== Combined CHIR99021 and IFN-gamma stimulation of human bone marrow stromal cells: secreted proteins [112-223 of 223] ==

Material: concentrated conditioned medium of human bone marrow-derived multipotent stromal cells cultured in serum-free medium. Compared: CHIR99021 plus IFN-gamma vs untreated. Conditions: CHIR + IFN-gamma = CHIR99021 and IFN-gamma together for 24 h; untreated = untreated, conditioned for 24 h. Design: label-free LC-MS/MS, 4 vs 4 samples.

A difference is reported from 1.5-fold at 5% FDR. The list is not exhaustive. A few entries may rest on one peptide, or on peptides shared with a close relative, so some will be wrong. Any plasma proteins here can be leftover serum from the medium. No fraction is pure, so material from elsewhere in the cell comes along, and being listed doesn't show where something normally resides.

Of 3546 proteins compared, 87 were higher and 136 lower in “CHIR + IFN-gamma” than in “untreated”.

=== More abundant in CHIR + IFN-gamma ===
Olfactomedin-like protein 2B (OLFML2B) [Q68BL8]: 1.7-fold, 4/4 agree; Apoptosis inhibitor 5 (API5) [Q9BZZ5]: 1.7-fold, 4/4 agree; SUMO-activating enzyme subunit 1 (SAE1) [Q9UBE0]: 1.7-fold, 4/4 agree; Legumain (LGMN) [Q99538]: 1.6-fold, 4/4 agree; Ubiquitin-like modifier-activating enzyme 6 (UBA6) [A0AVT1]: 1.6-fold, 4/4 agree; Adaptin ear-binding coat-associated protein 1 (NECAP1) [Q8NC96]: 1.6-fold, 4/4 agree; Emerin (EMD) [P50402]: 1.6-fold, 4/4 agree; Polypyrimidine tract-binding protein 1 (PTBP1) [P26599]: 1.6-fold, 4/4 agree; ATP-binding cassette sub-family E member 1 (ABCE1) [P61221]: 1.6-fold, 4/4 agree; Eukaryotic initiation factor 4A-III (EIF4A3) [P38919]: 1.6-fold, 4/4 agree; Vascular cell adhesion protein 1 (VCAM1) [P19320]: 1.6-fold, 4/4 agree; Protocadherin-18 (PCDH18) [Q9HCL0]: 1.6-fold, 4/4 agree; Pseudokinase FAM20A (FAM20A) [Q96MK3]: 1.6-fold, 4/4 agree; Small glutamine-rich tetratricopeptide repeat-containing protein beta (SGTB) [Q96EQ0]: 1.6-fold, 4/4 agree; Golgi membrane protein 1 (GOLM1) [Q8NBJ4]: 1.6-fold, 4/4 agree; Protein Dr1 (DR1) [Q01658]: 1.6-fold, 4/4 agree; Hepatocyte growth factor receptor (MET) [P08581]: 1.6-fold, 4/4 agree.
Toll-interacting protein (TOLLIP) [Q9H0E2]: 1.6-fold, 4/4 agree; Glucosamine 6-phosphate N-acetyltransferase (GNPNAT1) [Q96EK6]: 1.5-fold, 4/4 agree; Eukaryotic translation initiation factor 6 (EIF6) [P56537]: 1.5-fold, 4/4 agree; Small ribosomal subunit protein eS28 (RPS28) [P62857]: 1.5-fold, 4/4 agree; Proteasome subunit beta type-10 (PSMB10) [P40306]: 1.5-fold, 4/4 agree; Syndecan-1 (SDC1) [P18827]: 1.5-fold, 4/4 agree; Lamin-B1 (LMNB1) [P20700]: 1.5-fold, 4/4 agree; Poly [ADP-ribose] polymerase 1 (PARP1) [P09874]: 1.5-fold, 4/4 agree; Eukaryotic translation initiation factor 1 (EIF1/EIF1B) [P41567]: 1.5-fold, 4/4 agree; Nicotinamide phosphoribosyltransferase (NAMPT) [P43490]: 1.5-fold, 4/4 agree; ATP-dependent 6-phosphofructokinase, muscle type (PFKM) [P08237]: 1.5-fold, 4/4 agree.

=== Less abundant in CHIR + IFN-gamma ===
Lactadherin (MFGE8) [Q08431]: 1.9-fold, 4/4 agree; Protein NDNF (NDNF) [Q8TB73]: 1.9-fold, 4/4 agree; Inactive serine protease PAMR1 (PAMR1) [Q6UXH9]: 1.9-fold, 4/4 agree; Insulin-like growth factor-binding protein 4 (IGFBP4) [P22692]: 1.9-fold, 4/4 agree; Pigment epithelium-derived factor (SERPINF1) [P36955]: 1.8-fold, 4/4 agree; Lumican (LUM) [P51884]: 1.8-fold, 4/4 agree; Collagen alpha-1(VIII) chain (COL8A1) [P27658]: 1.8-fold, 4/4 agree; Retinoic acid receptor responder protein 1 (RARRES1) [P49788]: 1.8-fold, 4/4 agree; Basement membrane-specific heparan sulfate proteoglycan core protein (HSPG2) [P98160]: 1.8-fold, 4/4 agree; Growth arrest-specific protein 6 (GAS6) [Q14393]: 1.8-fold, 4/4 agree; Integral membrane protein 2B (ITM2B) [Q9Y287]: 1.8-fold, 4/4 agree; Fibulin-1 (FBLN1) [P23142]: 1.8-fold, 4/4 agree; Phospholipid transfer protein (PLTP) [P55058]: 1.8-fold, 4/4 agree; Laminin subunit beta-2 (LAMB2) [P55268]: 1.8-fold, 4/4 agree.
Laminin subunit beta-1 (LAMB1) [P07942]: 1.8-fold, 4/4 agree; Collagen alpha-3(VI) chain (COL6A3) [P12111]: 1.8-fold, 4/4 agree; Laminin subunit alpha-4 (LAMA4) [Q16363]: 1.8-fold, 4/4 agree; EGF-like repeat and discoidin I-like domain-containing protein 3 (EDIL3) [O43854]: 1.8-fold, 4/4 agree; Gap junction alpha-1 protein (GJA1) [P17302]: 1.7-fold, 4/4 agree; Thrombospondin-1 (THBS1) [P07996]: 1.7-fold, 4/4 agree; Protein FAM234A (FAM234A) [Q9H0X4]: 1.7-fold, 4/4 agree; Platelet-derived growth factor C (PDGFC) [Q9NRA1]: 1.7-fold, 4/4 agree; Receptor-type tyrosine-protein phosphatase U (PTPRU) [Q92729]: 1.7-fold, 4/4 agree; CD9 antigen (CD9) [P21926]: 1.7-fold, 3/3 agree; Serine protease 23 (PRSS23) [O95084]: 1.7-fold, 4/4 agree; Lysyl oxidase homolog 1 (LOXL1) [Q08397]: 1.7-fold, 4/4 agree; CCN family member 1 (CCN1) [O00622]: 1.7-fold, 4/4 agree; 28S rRNA (cytosine(4447)-C(5))-methyltransferase (NOP2) [P46087]: 1.7-fold, 4/4 agree.
Sodium-dependent phosphate transporter 1 (SLC20A1) [Q8WUM9]: 1.7-fold, 4/4 agree; Insulin-like growth factor-binding protein 3 (IGFBP3) [P17936]: 1.7-fold, 4/4 agree; Sushi repeat-containing protein SRPX (SRPX) [P78539]: 1.7-fold, 4/4 agree; Collagen triple helix repeat-containing protein 1 (CTHRC1) [Q96CG8]: 1.7-fold, 4/4 agree; Proenkephalin-A (PENK) [P01210]: 1.7-fold, 3/3 agree; Collagen alpha-1(VI) chain (COL6A1) [P12109]: 1.7-fold, 4/4 agree; Coagulation factor IX (F9) [P00740]: 1.7-fold, 4/4 agree; Collagen alpha-2(V) chain (COL5A2) [P05997]: 1.7-fold, 4/4 agree; Tissue-type plasminogen activator (PLAT) [P00750]: 1.7-fold, 4/4 agree; Angiopoietin-1 (ANGPT1) [Q15389]: 1.7-fold, 4/4 agree; Thrombospondin-3 (THBS3) [P49746]: 1.7-fold, 4/4 agree; Protein BRICK1 (BRK1) [Q8WUW1]: 1.7-fold, 4/4 agree; Beta-2-syntrophin (SNTB2) [Q13425]: 1.7-fold, 4/4 agree; Hepatocyte growth factor (HGF) [P14210]: 1.7-fold, 4/4 agree.
Phosphatidylinositol 3-kinase catalytic subunit type 3 (PIK3C3) [Q8NEB9]: 1.6-fold, 4/4 agree; Exostosin-2 (EXT2) [Q93063]: 1.6-fold, 4/4 agree; Calsyntenin-1 (CLSTN1) [O94985]: 1.6-fold, 4/4 agree; Transforming growth factor beta-1 proprotein (TGFB1) [P01137]: 1.6-fold, 4/4 agree; Platelet-derived growth factor receptor alpha (PDGFRA) [P16234]: 1.6-fold, 4/4 agree; C-type lectin domain family 11 member A (CLEC11A) [Q9Y240]: 1.6-fold, 4/4 agree; Biglycan (BGN) [P21810]: 1.6-fold, 4/4 agree; Hyaluronan and proteoglycan link protein 1 (HAPLN1) [P10915]: 1.6-fold, 4/4 agree; Insulin-like growth factor-binding protein 7 (IGFBP7) [Q16270]: 1.6-fold, 4/4 agree; Tubulointerstitial nephritis antigen-like (TINAGL1) [Q9GZM7]: 1.6-fold, 4/4 agree; Latent-transforming growth factor beta-binding protein 2 (LTBP2) [Q14767]: 1.6-fold, 4/4 agree; Metalloproteinase inhibitor 3 (TIMP3) [P35625]: 1.6-fold, 4/4 agree; Dickkopf-related protein 3 (DKK3) [Q9UBP4]: 1.6-fold, 4/4 agree; Serglycin (SRGN) [P10124]: 1.6-fold, 4/4 agree.
Autotaxin (ENPP2) [Q13822]: 1.6-fold, 4/4 agree; Collagen alpha-2(VI) chain (COL6A2) [P12110]: 1.6-fold, 4/4 agree; Astrocytic phosphoprotein PEA-15 (PEA15) [Q15121]: 1.6-fold, 4/4 agree; Laminin subunit alpha-2 (LAMA2) [P24043]: 1.6-fold, 4/4 agree; Prostaglandin F2 receptor negative regulator (PTGFRN) [Q9P2B2]: 1.6-fold, 4/4 agree; Sushi repeat-containing protein SRPX2 (SRPX2) [O60687]: 1.6-fold, 4/4 agree; Death-associated protein 1 (DAP) [P51397]: 1.6-fold, 4/4 agree; Coiled-coil domain-containing protein 80 (CCDC80) [Q76M96]: 1.6-fold, 4/4 agree; Glia-derived nexin (SERPINE2) [P07093]: 1.6-fold, 4/4 agree; Leucine-rich repeat-containing protein 17 (LRRC17) [Q8N6Y2]: 1.6-fold, 4/4 agree; Beta-1,4-galactosyltransferase 1 (B4GALT1) [P15291]: 1.6-fold, 4/4 agree; Collagen alpha-1(XII) chain (COL12A1) [Q99715]: 1.5-fold, 4/4 agree; CD59 glycoprotein (CD59) [P13987]: 1.5-fold, 4/4 agree; Collagen alpha-1(V) chain (COL5A1) [P20908]: 1.5-fold, 4/4 agree.
Laminin subunit gamma-1 (LAMC1) [P11047]: 1.5-fold, 4/4 agree; Exostosin-1 (EXT1) [Q16394]: 1.5-fold, 4/4 agree; Repulsive guidance molecule B (RGMB) [Q6NW40]: 1.5-fold, 4/4 agree; Versican core protein (VCAN) [P13611]: 1.5-fold, 4/4 agree; 5'-nucleotidase (NT5E) [P21589]: 1.5-fold, 4/4 agree; Collagen alpha-1(XVIII) chain (COL18A1) [P39060]: 1.5-fold, 4/4 agree; Thymidine kinase 2, mitochondrial (TK2) [O00142]: 1.5-fold, 4/4 agree; Vitamin K-dependent protein S (PROS1) [P07225]: 1.5-fold, 4/4 agree; Protein S100-A10 (S100A10) [P60903]: 1.5-fold, 4/4 agree; PRA1 family protein 3 (ARL6IP5) [O75915]: 1.5-fold, 4/4 agree; Target of Nesh-SH3 (ABI3BP) [Q7Z7G0]: 1.5-fold, 4/4 agree; 72 kDa type IV collagenase (MMP2) [P08253]: 1.5-fold, 4/4 agree; Guanine nucleotide-binding protein G(s) subunit alpha isoforms XLas (GNAS) [Q5JWF2]: 1.5-fold, 4/4 agree; Syntenin-1 (SDCBP) [O00560]: 1.5-fold, 4/4 agree.